## Cfap100 (Cilia- and flagella-associated protein 100) in Mus musculus [Q80VN0]

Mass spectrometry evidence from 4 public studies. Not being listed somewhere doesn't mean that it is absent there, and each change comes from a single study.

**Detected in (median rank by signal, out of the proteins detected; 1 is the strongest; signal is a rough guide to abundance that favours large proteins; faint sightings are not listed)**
* muscle; no. 850 of 3500 (1 study)
* cortical GFP-negative cells; no. 1600 of 4700 (1 study)
* sperm; no. 2300 of 4600 (2 studies, 2300 to 2400)